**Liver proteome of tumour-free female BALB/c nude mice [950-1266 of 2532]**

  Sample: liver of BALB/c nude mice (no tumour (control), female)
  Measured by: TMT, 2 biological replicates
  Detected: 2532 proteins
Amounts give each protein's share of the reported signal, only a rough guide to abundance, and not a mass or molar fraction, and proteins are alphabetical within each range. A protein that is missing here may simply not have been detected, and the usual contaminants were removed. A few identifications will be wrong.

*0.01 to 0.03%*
  Abca6 [Q8K441]
  Abcc2 [Q8VI47]
  Abce1 [P61222]
  Acbd5 [Q5XG73]
  Acot12 [Q9DBK0]
  Acot13 [Q9CQR4]
  Acp1 [Q9D358]
  Acsm3 [Q3UNX5]
  Acss2 [Q9QXG4]
  Actr1a [P61164]
  Adhfe1 [Q8R0N6]
  Adss2 [P46664]
  Agpat2 [Q8K3K7]
  Aimp1 [P31230]
  Akr1e2 [Q9DCT1]
  Amt [Q8CFA2]
  Anp32b [Q9EST5]
  Anxa7 [Q07076]
  Ap2b1 [Q9DBG3]
  Apex1 [P28352]
  Apoa4 [P06728]
  Apoc1 [P34928]
  Apool [Q78IK4]
  Aprt [P08030]
  Arf4 [P61750]
  Arf6 [P62331]
  Arl1 [P61211]
  Arpc1b [Q9WV32]
  Arpc3 [Q9JM76]
  Arpc5 [Q9CPW4]
  Arpc5l [Q9D898]
  Asgr2 [P24721]
  Asph [Q8BSY0]
  Atp5f1e [P56382]
  Auh [Q9JLZ3]
  B2m [P01887]
  Bbox1 [Q924Y0]
  Blmh [Q8R016]
  Bzw1 [Q9CQC6]
  C4bpa [P08607]
  Caprin1 [Q60865]
  Ccdc47 [Q9D024]
  Ccs [Q9WU84]
  Cdc42 [P60766]
  Cdh2 [P15116]
  Cdo1 [P60334]
  Cdv3 [Q4VAA2]
  Cenpv [Q9CXS4]
  Cers2 [Q924Z4]
  Ces1e [Q64176]
  Ces2c [Q91WG0]
  Cfl2 [P45591]
  Chchd3 [Q9CRB9]
  Clta [O08585]
  Cltb [Q6IRU5]
  Cmas [Q99KK2]
  Cmpk1 [Q9DBP5]
  Cnn3 [Q9DAW9]
  Cnpy2 [Q9QXT0]
  Col6a1 [Q04857]
  Coro1b [Q9WUM3]
  Cox7c [P17665]
  Cpne3 [Q8BT60]
  Csad [Q9DBE0]
  Csde1 [Q91W50]
  Cse1l [Q9ERK4]
  Ctsa [P16675]
  Ctsh [P49935]
  Cyp2a4 [P15392]
  Cyp2c23 [E9Q5K4]
  Cyp3a41a [Q9JMA7]
  Cyp4a10 [O88833]
  Cyp4a12a [Q91WL5]
  Cyp4v2 [Q9DBW0]
  Cyp51a1 [Q8K0C4]
  Cyp7b1 [Q60991]
  Dctn2 [Q99KJ8]
  Ddi2 [A2ADY9]
  Dhcr7 [O88455]
  Dhfr [P00375]
  Dhx9 [O70133]
  Dnaja1 [P63037]
  Dnajb11 [Q99KV1]
  Dnm2 [P39054]
  Dnpep [Q9Z2W0]
  Echdc1 [Q9D9V3]
  Efhd2 [Q9D8Y0]
  Ehd1 [Q9WVK4]
  Eif1a [Q60872]
  Eif3d [O70194]
  Eif3g [Q9Z1D1]
  Eif3j2 [Q66JS6]
  Eif4a2 [P10630]
  Eif4b [Q8BGD9]
  Eif5b [Q05D44]
  Elob [P62869]
  Eno3 [P21550]
  Epb41 [P48193]
  Erlin2 [Q8BFZ9]
  Erp29 [P57759]
  Ethe1 [Q9DCM0]
  Fahd2a [Q3TC72]
  FAM120A [Q6A0A9]
  Fam136a [Q9CR98]
  Fdx1 [P46656]
  Fdxr [Q61578]
  Fis1 [Q9CQ92]
  Fkbp2 [P45878]
  Fkbp5 [Q64378]
  Flad1 [Q8R123]
  Fth1 [P09528]
  Fus [P56959]
  G6pc1 [P35576]
  Gamt [O35969]
  Gars1 [Q9CZD3]
  Gcat [O88986]
  Gck [P52792]
  Gcn1 [E9PVA8]
  Gda [Q9R111]
  Gfm1 [Q8K0D5]
  Glrx [Q9QUH0]
  Gls2 [Q571F8]
  Gmps [Q3THK7]
  Gna13 [P27601]
  Gorasp2 [Q99JX3]
  Gphn [Q8BUV3]
  Gpx4 [O70325]
  Gspt1 [Q8R050]
  Gsr [P47791]
  Gstm4 [Q8R5I6]
  Gstm5 [P48774]
  H1-5 [P43276]
  H2az2 [Q3THW5]
  Hars1 [Q61035]
  Hm13 [Q9D8V0]
  Hnrnpab [Q99020]
  Hnrnpf [Q9Z2X1]
  Hnrnpl [Q8R081]
  Hsd17b11 [Q9EQ06]
  Hsd3b5 [Q61694]
  Htatip2 [Q9Z2G9]
  Hykk [Q5U5V2]
  Iars1 [Q8BU30]
  Iars2 [Q8BIJ6]
  Ide [Q9JHR7]
  Idh3g [P70404]
  Idi1 [P58044]
  Ipo7 [Q9EPL8]
  Irgm1 [Q60766]
  Isoc2a [P85094]
  Itga1 [Q3V3R4]
  Itih2 [Q61703]
  Iyd [Q9DCX8]
  Lactb [Q9EP89]
  Lamp1 [P11438]
  Lamp2 [P17047]
  Lars1 [Q8BMJ2]
  Lgals1 [P16045]
  Lgmn [O89017]
  Lima1 [Q9ERG0]
  Lipa [Q9Z0M5]
  Lmnb1 [P14733]
  Lpcat3 [Q91V01]
  Lrpap1 [P55302]
  Lta4h [P24527]
  Mars1 [Q68FL6]
  Matr3 [Q8K310]
  Mcfd2 [Q8K5B2]
  Mecr [Q9DCS3]
  Mix23 [Q8R3Q6]
  Mtap [Q9CQ65]
  Mtdh [Q80WJ7]
  Mtx1 [P47802]
  Myo1c [Q9WTI7]
  Nat8f1 [Q9JIZ0]
  Naxd [Q9CZ42]
  Naxe [Q8K4Z3]
  Ncln [Q8VCM8]
  Ndufa12 [Q7TMF3]
  Ndufa7 [Q9Z1P6]
  Ndufb1 [P0DN34]
  Ndufb11 [O09111]
  Ndufb3 [Q9CQZ6]
  Ndufb4 [Q9CQC7]
  Ndufb7 [Q9CR61]
  Ndufb8 [Q9D6J5]
  Nedd4 [P46935]
  Nmt1 [O70310]
  Nomo1 [Q6GQT9]
  Nono [Q99K48]
  Nop56 [Q9D6Z1]
  Nop58 [Q6DFW4]
  Nsdhl [Q9R1J0]
  Nsfl1c [Q9CZ44]
  Nudt12 [Q9DCN1]
  Orm1 [Q60590]
  Pafah1b1 [P63005]
  Pcbd2 [Q9CZL5]
  Pcbp2 [Q61990]
  Pdlim1 [O70400]
  Pgls [Q9CQ60]
  Pgm3 [Q9CYR6]
  Phyhd1 [Q9DB26]
  Picalm [Q7M6Y3]
  Plpbp [Q9Z2Y8]
  Pon2 [Q62086]
  Pon3 [Q62087]
  Ppa2 [Q91VM9]
  Ppid [Q9CR16]
  Ppif [Q99KR7]
  Prkaca [P05132]
  Prkar2a [P12367]
  Prodh2 [Q8VCZ9]
  Prpf19 [Q99KP6]
  Prrc1 [Q3UPH1]
  Psmb6 [Q60692]
  Psmb8 [P28063]
  Psmd11 [Q8BG32]
  Psmd4 [O35226]
  Psmd7 [P26516]
  Psmd8 [Q9CX56]
  Psme2 [P97372]
  Ptbp1 [P17225]
  Ptgr2 [Q8VDQ1]
  Ptma [P26350]
  Pxmp2 [P42925]
  Pxmp4 [Q9JJW0]
  Q5EBG8, Uncharacterized protein C1orf50 homolog
  Rab14 [Q91V41]
  Rab1b [Q9D1G1]
  Rab6a [P35279]
  Rab8a [P55258]
  Ranbp1 [P34022]
  Rap1a [P62835]
  Rbbp4 [Q60972]
  Rmdn1 [Q9DCV4]
  Rpl36 [P47964]
  Rpl37 [Q9D823]
  Rpl37a [P61514]
  Rps20 [P60867]
  Rps26 [P62855]
  Rps27 [Q6ZWU9]
  Rps28 [P62858]
  Rps29 [P62274]
  Rtn3 [Q9ES97]
  Rtn4 [Q99P72]
  RTRAF [Q9CQE8]
  Saa2 [P05367]
  Samm50 [Q8BGH2]
  Sars1 [P26638]
  Scfd1 [Q8BRF7]
  Sdhc [Q9CZB0]
  Sec11a [Q9R0P6]
  Sec13 [Q9D1M0]
  Sec22b [O08547]
  Selenof [Q9ERR7]
  Septin11 [Q8C1B7]
  Septin2 [P42208]
  Septin7 [O55131]
  Set [Q9EQU5]
  Sh3bgrl [Q9JJU8]
  Skp1 [Q9WTX5]
  Slc10a1 [O08705]
  Slc26a1 [P58735]
  Slc2a2 [P14246]
  Slc4a1 [P04919]
  Snrpb [P27048]
  Snrpd2 [P62317]
  Sorbs2 [Q3UTJ2]
  Spcs2 [Q9CYN2]
  Spcs3 [Q6ZWQ7]
  Srp68 [Q8BMA6]
  Srpra [Q9DBG7]
  Srprb [P47758]
  Srsf3 [P84104]
  Srsf5 [O35326]
  Ssb [P32067]
  Stat3 [P42227]
  Stbd1 [Q8C7E7]
  Stoml2 [Q99JB2]
  Stt3b [Q3TDQ1]
  Sumo2 [P61957]
  Surf4 [Q64310]
  Tardbp [Q921F2]
  Tbca [P48428]
  Thnsl2 [Q80W22]
  Timm8a1 [Q9WVA2]
  Tm7sf2 [Q71KT5]
  Tm9sf2 [P58021]
  Tmem19 [Q91W52]
  Tmem214 [Q8BM55]
  Tpd52l2 [Q9CYZ2]
  Tpm1 [P58771]
  Tpm4 [Q6IRU2]
  Tpp2 [Q64514]
  Tsn [Q62348]
  Txndc12 [Q9CQU0]
  Upb1 [Q8VC97]
  Upf1 [Q9EPU0]
  Uqcrh [P99028]
  Usp5 [P56399]
  Usp9x [P70398]
  Vtn [P29788]
  Xpnpep1 [Q6P1B1]
  Zmpste24 [Q80W54]

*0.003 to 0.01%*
  Akr1b1 [P45376]
  Ap1m1 [P35585]
  Cyp2b19 [O55071]
  Mrpl12 [Q9DB15]
  Nat2 [P50295]
  Ociad1 [Q9CRD0]
  Rmdn2 [Q8BSE0]
  Serpinf2 [Q61247]
  Shpk [Q9D5J6]
  Srm [Q64674]
  U2af2 [P26369]
  Ufm1 [P61961]